LPAT2 1-acyl-sn-glycerol-3-phosphate acyltransferase 2, Arabidopsis thaliana

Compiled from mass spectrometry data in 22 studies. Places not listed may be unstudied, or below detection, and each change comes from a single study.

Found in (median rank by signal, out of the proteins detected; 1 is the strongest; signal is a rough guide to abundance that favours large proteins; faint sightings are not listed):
- dry seed — #1200 of 2800 (1 study)
- whole plant — #1600 of 4900 (3 studies, 1600 to 7100)
- root — #2100 of 5700 (4 studies, 1900 to 3600)
- leaf epidermis (Arabidopsis thaliana with Fusarium graminearum) — #2100 of 3600 (1 study)
- seed — #3200 of 7800 (1 study)
- rosette — #2500 of 4600 (2 studies, 2200 to 2900)
- seedling — #2700 of 4900 (5 studies, 1100 to 2900)
- leaf epidermis — #2600 of 3700 (1 study)
- cell suspension culture — #3000 of 4800 (1 study)
- shoot — #3300 of 5300 (2 studies, 2400 to 4100)

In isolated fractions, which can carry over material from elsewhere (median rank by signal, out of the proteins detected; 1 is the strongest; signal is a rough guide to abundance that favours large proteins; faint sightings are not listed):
- root, plasma membrane — #1200 of 4800 (1 study)
- seed, polysomes — #1500 of 5300 (1 study)

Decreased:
- Cvi-0 vs Col-0, imbibed seeds, polysomal fraction — seeds of Arabidopsis thaliana accession Cvi-0 vs seeds of Arabidopsis thaliana accession Col-0 — 3.4-fold (n=3)
- 24 h white light vs 0 h (etiolated) — whole seedlings of Arabidopsis thaliana Col-0 grown 3 days in the dark — 1.8-fold (n=3)
- 48 h white light vs 0 h (etiolated) — whole seedlings of Arabidopsis thaliana Col-0 grown 3 days in the dark — 2.2-fold (n=3)
- 72 h white light vs 0 h (etiolated) — whole seedlings of Arabidopsis thaliana Col-0 grown 3 days in the dark — 1.6-fold (n=3)
- 96 h white light vs 0 h (etiolated) — whole seedlings of Arabidopsis thaliana Col-0 grown 3 days in the dark — 2.1-fold (n=3)
- nitrogen starvation vs control with nitrogen, in atg7 knockout — Arabidopsis thaliana plants — 1.7-fold (n=4)

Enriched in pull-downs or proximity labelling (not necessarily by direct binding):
- CASP1-TurboID vs cytosolic TurboID — streptavidin pull-downs from roots of Arabidopsis thaliana seedlings fed biotin — 12-fold (n=3)
- CASP1-TurboID vs plasma membrane TurboID (SYP122) — streptavidin pull-downs from roots of Arabidopsis thaliana seedlings fed biotin — 11-fold (n=3)

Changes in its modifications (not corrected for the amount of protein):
- K145 ubiquitination (K-ε-GG) (Q8LG50): dexamethasone (10 µM, 6 h, VND7 induction) vs mock, in VND7-VP16-GR line — 10-day-old Arabidopsis thaliana seedlings — 7.8-fold higher (n=4)